Title: eco Ecotin, Escherichia coli

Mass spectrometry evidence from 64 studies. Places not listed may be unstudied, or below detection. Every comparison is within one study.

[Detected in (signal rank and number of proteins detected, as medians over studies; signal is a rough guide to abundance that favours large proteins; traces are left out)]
- cultured cells (Escherichia coli with Escherichia phage hildybeyeler) | #510 of 2400 (1 study)
- cultured cells | #510 of 1700 (55 studies, middle half 310 to 630)
- cultured cells (Escherichia coli with Eggerthella lenta) | #490 of 1300 (1 study)
- adhered cells | #470 of 1000 (1 study)
- cultured cells (Escherichia coli with Escherichia virus T7) | #800 of 2700 (1 study)
- biofilm | #960 of 2100 (2 studies, 390 to 1500)
- cultured cells (Escherichia coli with Piromyces finnis) | #1000 of 1600 (1 study)

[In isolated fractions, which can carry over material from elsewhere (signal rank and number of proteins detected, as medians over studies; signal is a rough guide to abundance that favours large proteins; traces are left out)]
- cultured cells, cell surface | #99 of 700 (1 study)
- cultured cells, extracellular vesicles | #140 of 660 (2 studies, 76 to 210)
- cultured cells, soluble fraction | #300 of 2100 (1 study)
- cultured cells, insoluble fraction | #410 of 2000 (2 studies, 340 to 490)

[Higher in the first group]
- L31 deletion vs wild type [Escherichia coli K-12 MG1655 cells]: 1.7x (n=3)
- valine added vs no addition, editing-deficient IleRS with clpB deletion [Escherichia coli K-12 cells]: 2x (n=4)
- norvaline added vs no addition, editing-deficient IleRS with clpB deletion [Escherichia coli K-12 cells]: 5.9x (n=4)
- valine added vs no addition, editing-deficient IleRS [Escherichia coli K-12 cells]: 2x (n=4)
- norvaline added vs no addition, editing-deficient IleRS [Escherichia coli K-12 cells]: 6.2x (n=4)
- aerobic vs anaerobic growth, wild type [uropathogenic Escherichia coli CFT073 cells grown in MOPS glucose minimal medium]: 1.5x (n=3)
- exponential phase vs lag phase [Escherichia coli K-12 DH5α cells grown in M9LB medium]: 1.3x (n=3)
- glucose plus casamino acids vs glucose only, wild type [Escherichia coli BW25113 cells grown in M9 minimal medium]: quantified only in WT CAA (n=3)
- glucose plus casamino acids vs glucose only, argR deletion [Escherichia coli BW25113 cells grown in M9 minimal medium]: quantified only in argR CAA (n=3)
- strain LY177 vs strain BW25113, both in glucose [Escherichia coli cells grown in M9 minimal medium]: 1.5x (n=3)
- glucose plus casamino acids vs glucose only, strain LY177 [Escherichia coli cells grown in M9 minimal medium]: 4.7x (n=3)
- tolC ybjP double deletion vs wild type, exponential phase [Escherichia coli BW25113 cells grown in Mueller Hinton broth, exponential phase]: 1.6x (n=3)
- Resc4 expression vs natural metC expression [soluble fraction of E. coli delta metC cells grown in minimal medium to stationary phase]: 2.6x (n=3)
- EPEC-1 TirAA infection (2 h) vs uninfected [human SNU-C5 colorectal cancer cells]: 33x (n=2)

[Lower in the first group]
- periplasmic hGH production (DsbA signal peptide) vs empty vector [Escherichia coli W3110 Δrha cells carrying a rhamnose-inducible expression vector, grown in LB]: 3.8x (n=3)
- periplasmic hGH production (Hbp signal peptide) vs empty vector [Escherichia coli W3110 Δrha cells carrying a rhamnose-inducible expression vector, grown in LB]: 2.7x (n=3)
- periplasmic hGH production (PhoA signal peptide) vs empty vector [Escherichia coli W3110 Δrha cells carrying a rhamnose-inducible expression vector, grown in LB]: 4x (n=3)
- 90 min outgrowth vs stationary phase (0 min) [Escherichia coli K-12 cells growing in LB]: 3.4x (n=2)
- nitroxoline-resistant mutant M10 vs wild type [Escherichia coli ATCC 25922 grown to early stationary phase in Mueller-Hinton broth]: 1.9x (n=4)
- 5x rnpA49 amplification vs rnpA49 parent, both at 30 C [Escherichia coli K-12 MG1655 cultures]: 1.4x (n=2)
- 5x rnpA49 amplification vs rnpA49 parent, both at 40 C [Escherichia coli K-12 MG1655 cultures]: 1.4x (n=2)
- corramycin (0.125x MIC) vs DMSO [Escherichia coli ATCC 25922 cells grown in LB to early stationary phase]: 1.8x (n=4)
- evolved K4Me1 vs K4e parental strain, during mevalonate production [engineered formatotrophic Escherichia coli K4 strains carrying the mevalonate pathway plasmid]: 1.9x (n=4)

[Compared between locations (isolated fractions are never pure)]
- outer membrane vesicles vs parent whole bacteria [Escherichia coli cultured cells]: 2.2x higher (n=3)